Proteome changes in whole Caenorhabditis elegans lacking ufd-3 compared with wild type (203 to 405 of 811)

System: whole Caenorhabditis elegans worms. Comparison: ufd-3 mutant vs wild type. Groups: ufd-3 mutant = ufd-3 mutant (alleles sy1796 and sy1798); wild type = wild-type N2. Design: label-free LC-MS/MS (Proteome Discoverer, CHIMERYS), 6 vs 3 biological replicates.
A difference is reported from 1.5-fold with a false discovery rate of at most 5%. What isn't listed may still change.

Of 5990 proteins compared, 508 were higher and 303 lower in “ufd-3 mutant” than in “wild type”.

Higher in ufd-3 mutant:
* psf-3 – DNA replication complex GINS protein PSF3 — 2.7×
* nnt-1 – proton-translocating NAD(P)(+) transhydrogenase — 2.7×
* CELE_K10C3.4 – Transmembrane protein 98 — 2.7×
* CELE_T24B8.4 – WH2 domain-containing protein — 2.7×
* CELE_T12G3.2 – Protein kinase domain-containing protein — 2.7×
* cnt-2 – Arf-GAP with ANK repeat and PH domain-containing protein cnt-2 — 2.7×
* clec-87 – C-type lectin domain-containing protein 87 — 2.7×
* pis-1 – PIS (Pax-2, IA-1/6, Smad-2 interacting protein) homolog — 2.7×
* CELE_Y37H2A.14 – Transmembrane protein — 2.7×
* cpna-3 – VWFA domain-containing protein — 2.7×
* set-16 – Histone-lysine N-methyltransferase — 2.7×
* C18A11.1 – FBA_2 domain-containing protein — 2.6×
* CELE_Y39G10AR.11 – TPR_MLP1_2 domain-containing protein — 2.6×
* B0511.7 – FHA domain-containing protein — 2.6×
* gck-4 – Protein kinase domain-containing protein — 2.6×
* C51E3.6 – Solute carrier family 23 member 2 — 2.6×
* cutl-23 – CUTiclin-Like — 2.6×
* CELE_ZK484.3 – Histone H1 — 2.6×
* ZK643.5 – Uncharacterized protein ZK643.5 — 2.6×
* cdl-1 – Histone RNA hairpin-binding protein — 2.6×
* dpy-22 – Mediator of RNA polymerase II transcription subunit 12 — 2.5×
* CELE_F13B12.6 – SH2 domain-containing protein — 2.5×
* CELE_T20F5.6 – RING-type domain-containing protein — 2.5×
* eat-16 – Regulator of G protein signaling domain protein — 2.5×
* ifa-3 – Intermediate filament protein ifa-3 — 2.5×
* chd-3 – Chromodomain-helicase-DNA-binding protein 3 homolog — 2.5×
* daf-16 – Forkhead box protein O — 2.5×
* CELE_Y48G1BR.1 – SEA domain-containing protein — 2.5×
* dot-1.1 – Histone-lysine N-methyltransferase, H3 lysine-79 specific — 2.5×
* nhr-31 – Nuclear hormone receptor family member nhr-31 — 2.5×
* tmem-131 – Transmembrane protein 131 homolog — 2.5×
* panl-2 – PolyA-specific ribonuclease subunit panl-2 — 2.5×
* gid-1 – Ubiquitin ligase complex subunit — 2.5×
* mog-3 – Masculinisation Of Germline — 2.5×
* CELE_F12F6.1 – DDE_Tnp_1_7 domain-containing protein — 2.5×
* ras-1 – GTP binding protein — 2.4×
* nrde-3 – Nuclear RNAi defective-3 protein — 2.4×
* gei-4 – GEX Interacting protein — 2.4×
* pkn-1 – protein kinase C — 2.4×
* CELE_Y55D9A.2 – G-patch domain-containing protein — 2.4×
* memo-1 – Protein memo-1 homolog — 2.4×
* cyl-1 – Cyclin L homolog cyl-1 — 2.4×
* CELE_F13G3.7 – Mitochondrial carrier protein — 2.4×
* die-1 – C2H2-type domain-containing protein — 2.4×
* hil-3 – Histone H1.3 — 2.4×
* CELE_F40G12.11 – Glutamic acid-rich protein — 2.4×
* clec-91 – C-type lectin domain-containing protein 91 — 2.4×
* C34C12.6 – CRAL-TRIO domain-containing protein C34C12.6 — 2.4×
* lin-40 – DIOX_N domain-containing protein — 2.3×
* CELE_H42K12.3 – PAN domain protein — 2.3×
* C05C12.5 – Phosphoprotein — 2.3×
* nhr-47 – Nuclear hormone receptor family member nhr-47 — 2.3×
* lpr-5 – LiPocalin-Related protein — 2.3×
* ipla-3 – phospholipase A2 — 2.3×
* rnh-2 – Ribonuclease H2 subunit A — 2.3×
* grp-1 – GTP exchange factor for ARFs 1 — 2.3×
* C06A6.2 – MADF domain-containing protein — 2.3×
* C09F5.1 – BRICHOS domain-containing protein C09F5.1 — 2.3×
* set-10 – MYND-type domain-containing protein — 2.3×
* CELE_F14H3.6 – Non-structural maintenance of chromosomes element 4 — 2.3×
* pbrm-1 – HMG box domain-containing protein — 2.3×
* cdr-4 – CaDmium Responsive — 2.3×
* rif-1.1 – RIF1 homolog — 2.3×
* pqn-80 – HUN domain-containing protein — 2.3×
* mab-31 – Male abnormal protein mab-31 — 2.3×
* ceh-38 – One cut domain family member — 2.3×
* coa-4 – Cytochrome Oxidase Assembly subunits — 2.3×
* glf-1 – Amino_oxidase domain-containing protein — 2.3×
* C06C3.4 – Secreted protein — 2.3×
* chdh-1 – Choline dehydrogenase — 2.3×
* lex-1 – Tat-binding homolog 7 — 2.3×
* pqn-41 – Polyglutamine-repeat protein pqn-41 — 2.3×
* CELE_W06F12.2 – Zinc finger protein — 2.3×
* swsn-3 – HMG box domain-containing protein — 2.3×
* dpy-26 – Condensin complex subunit dpy-26 — 2.2×
* lpr-3 – LiPocalin-Related protein — 2.2×
* rbbp-5 – Retinoblastoma-binding protein homolog 5 — 2.2×
* CELE_F43G9.4 – PWWP domain-containing protein — 2.2×
* lst-6 – Lateral Signaling Target — 2.2×
* CELE_Y71G12B.25 – MFS domain-containing protein — 2.2×
* psr-1 – JmjC domain-containing protein — 2.2×
* arf-1.1 – ADP-ribosylation factor 1-like 1 — 2.2×
* coh-1 – Rad21_Rec8 domain-containing protein — 2.2×
* cpn-2 – Transgelin — 2.2×
* mog-1 – Probable pre-mRNA-splicing factor ATP-dependent RNA helicase mog-1 — 2.2×
* T19C3.5 – Uncharacterized protein T19C3.5 — 2.2×
* sqst-1 – SeQueSTosome related — 2.2×
* cla-1 – Protein clarinet — 2.2×
* ztf-4 – RRM domain-containing protein — 2.2×
* exc-9 – LIM zinc-binding domain-containing protein — 2.2×
* CELE_Y45F10A.7 – DEP domain-containing protein — 2.2×
* CELE_R07E3.6 – Prion-like-(Q/N-rich)-domain-bearing protein — 2.2×
* rde-10 – RNA interference defective protein 10 — 2.2×
* CELE_Y76B12C.6 – TPR_REGION domain-containing protein — 2.1×
* tftc-5 – Transcription Factor ThreeC subunit (GTF3C homolog) — 2.1×
* lsy-2 – Zinc finger protein lsy-2 — 2.1×
* lin-23 – F-box domain-containing protein — 2.1×
* kin-4 – non-specific serine/threonine protein kinase — 2.1×
* let-526 – ARID domain-containing protein — 2.1×
* C18H7.1 – VWFA domain-containing protein — 2.1×
* aph-2 – Nicastrin — 2.1×

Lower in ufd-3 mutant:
* CELE_F55B11.2 – DUF19 domain-containing protein — 2×
* smz-2 – Sperm Meiosis PDZ domain containing proteins — 2×
* C35A5.3 – MFS domain-containing protein — 2×
* CELE_T27E7.1 – Secreted protein — 2×
* CELE_F42A10.7 – ML domain-containing protein — 2×
* acox-1.2 – Acyl-coenzyme A oxidase acox-1.2 — 2×
* CELE_T15B7.1 – Fibrinogen C-terminal domain-containing protein — 2×
* CELE_F23B12.4 – ShKT domain-containing protein — 2×
* nucl-1 – Nucleolin homolog 1 — 2×
* CELE_F10E7.5 – Ribosome assembly factor mrt4 — 1.9×
* rpc-11 – DNA-directed RNA polymerase subunit — 1.9×
* gfi-1 – GEI-4 (Four) Interacting protein — 1.9×
* B0222.5 – Kunitz/Bovine pancreatic trypsin inhibitor domain protein — 1.9×
* C33F10.12 – Phosphate carrier protein, mitochondrial — 1.9×
* gst-4 – Glutathione S-transferase 4 — 1.9×
* mrpl-34 – L51_S25_CI-B8 domain-containing protein — 1.9×
* asp-13 – Peptidase A1 domain-containing protein — 1.9×
* ife-2 – Eukaryotic translation initiation factor 4E-2 — 1.9×
* elo-1 – Long chain fatty acid elongase 1 — 1.9×
* mthf-1 – Probable methylenetetrahydrofolate reductase (NADPH) — 1.9×
* ttbk-7 – Protein kinase domain-containing protein — 1.9×
* clec-84 – C-type lectin domain-containing protein — 1.9×
* CELE_F16F9.3 – EF-hand domain-containing protein — 1.9×
* gln-2 – Probable glutamine synthetase — 1.9×
* CELE_F35E12.6 – CUB_2 domain-containing protein — 1.9×
* CELE_Y47G6A.33 – C-type LECtin — 1.9×
* clec-51 – C-type LECtin — 1.9×
* rnp-8 – RRM domain-containing protein — 1.9×
* CELE_ZK742.4 – Oxidored_FMN domain-containing protein — 1.9×
* ttr-25 – TransThyretin-Related family domain — 1.9×
* hphd-1 – Hydroxyacid-oxoacid transhydrogenase, mitochondrial — 1.9×
* dhs-25 – DeHydrogenases, Short chain — 1.8×
* alh-5 – Aldehyde dehydrogenase — 1.8×
* del-6 – DEgenerin Like — 1.8×
* F25B5.3 – Putative cytosolic 5'-nucleotidase 3 — 1.8×
* fat-2 – Delta(12) fatty acid desaturase fat-2 — 1.8×
* nsph-3.2 – Nematode Specific Peptide family — 1.8×
* haao-1 – 3-hydroxyanthranilate 3,4-dioxygenase — 1.8×
* cbl-1 – cystathionine gamma-lyase — 1.8×
* F21D5.5 – Uncharacterized protein F21D5.5 — 1.8×
* cpl-1 – Cathepsin L-like — 1.8×
* F25B5.6 – Putative folylpolyglutamate synthase — 1.8×
* nuc-1 – Deoxyribonuclease-2 — 1.8×
* CELE_Y25C1A.13 – Delta(3,5)-Delta(2,4)-dienoyl-CoA isomerase, mitochondrial — 1.8×
* CELE_T15B12.1 – Calponin-homology (CH) domain-containing protein — 1.8×
* ant-1.4 – ADP/ATP translocase — 1.8×
* sams-1 – Probable S-adenosylmethionine synthase 1 — 1.8×
* srp-2 – SERPIN domain-containing protein — 1.8×
* ptr-24 – SSD domain-containing protein — 1.8×
* ugt-22 – UDP-glucuronosyltransferase — 1.8×
* CELE_F25H9.7 – Succinate dehydrogenase assembly factor 3 — 1.8×
* C10C5.4 – N-acyl-aliphatic-L-amino acid amidohydrolase — 1.8×
* pud-2.1 – Protein Up-regulated in Daf-2(Gf) — 1.8×
* pud-1.2 – PUD1_2 domain-containing protein — 1.8×
* spp-3 – Saposin B-type domain-containing protein — 1.8×
* CELE_W01A11.1 – Epoxide hydrolase — 1.8×
* folt-2 – Folate-like transporter 2 — 1.8×
* rpl-15 – Large ribosomal subunit protein eL15 — 1.8×
* ugt-12 – glucuronosyltransferase — 1.8×
* pyk-2 – Pyruvate kinase — 1.8×
* CELE_F56C9.6 – ZM domain-containing protein — 1.8×
* CELE_F40A3.6 – Uncharacterized protein — 1.8×
* fat-1 – Omega-3 fatty acid desaturase fat-1 — 1.8×
* pgp-2 – ABC transporter PGP-2 — 1.8×
* ugt-47 – Putative UDP-glucuronosyltransferase ugt-47 — 1.8×
* lys-4 – LYSozyme — 1.8×
* fbxa-4 – F-box domain-containing protein — 1.8×
* ltah-1.2 – Leuk-A4-hydro_C domain-containing protein — 1.8×
* hyl-1 – TLC domain-containing protein — 1.8×
* ctsa-1.2 – Serine carboxypeptidase ctsa-1.2 — 1.7×
* CELE_T23G7.3 – G-patch domain-containing protein — 1.7×
* nep-22 – NEPrilysin metallopeptidase family — 1.7×
* spon-1 – Spondin-1 — 1.7×
* anmt-3 – Amine N-MethylTransferase — 1.7×
* gst-27 – Glutathione S-Transferase — 1.7×
* C39D10.7 – Chondroitin proteoglycan 2 — 1.7×
* CELE_F17A9.5 – Oxidored_FMN domain-containing protein — 1.7×
* CELE_F48E3.4 – Peptidase S1 domain-containing protein — 1.7×
* dao-4 – Protein dao-4 — 1.7×
* C46A5.6 – Uncharacterized protein — 1.7×
* mpc-1 – Probable mitochondrial pyruvate carrier 1 — 1.7×
* glp-4 – Valine--tRNA ligase — 1.7×
* CELE_ZK228.3 – Acetyltransf_18 domain-containing protein — 1.7×
* CELE_ZK822.5 – Sodium-coupled monocarboxylate transporter 1 — 1.7×
* inx-9 – Innexin — 1.7×
* csq-1 – Calsequestrin — 1.7×
* ilys-5 – lysozyme — 1.7×
* CELE_F54D10.5 – Uncharacterized protein — 1.7×
* K12H4.7 – Putative serine protease K12H4.7 — 1.7×
* dnj-10 – DnaJ homolog dnj-10 — 1.7×
* bas-1 – Biogenic Amine Synthesis related — 1.7×
* ooc-5 – Torsin-like protein — 1.7×
* pcbd-1 – Putative pterin-4-alpha-carbinolamine dehydratase — 1.7×
* CELE_E01G4.6 – DUF725 domain-containing protein — 1.7×
* spp-5 – Saposin B-type domain-containing protein — 1.7×
* lin-41 – Protein lin-41 — 1.7×
* CELE_F58B4.5 – CHK domain-containing protein — 1.7×
* acdh-1 – Acyl CoA DeHydrogenase — 1.7×
* CELE_R07E3.1 – Papain family cysteine protease — 1.7×
* cox-6c – COX6C domain-containing protein — 1.7×
* msd-2 – MSP domain-containing protein — 1.7×
* upb-1 – CN hydrolase domain-containing protein — 1.7×